**MEMO1 – Protein MEMO1 in Bos taurus**

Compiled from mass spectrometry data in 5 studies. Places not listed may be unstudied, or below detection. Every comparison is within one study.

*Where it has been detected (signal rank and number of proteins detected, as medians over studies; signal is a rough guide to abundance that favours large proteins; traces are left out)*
* skeletal muscle; no. 630 of 940 (1 study)
* granulosa cells; no. 1400 of 4100 (1 study)
* sperm; no. 1400 of 2500 (1 study)
* submandibular gland; no. 1800 of 3100 (1 study)
* kidney; no. 2400 of 5200 (1 study)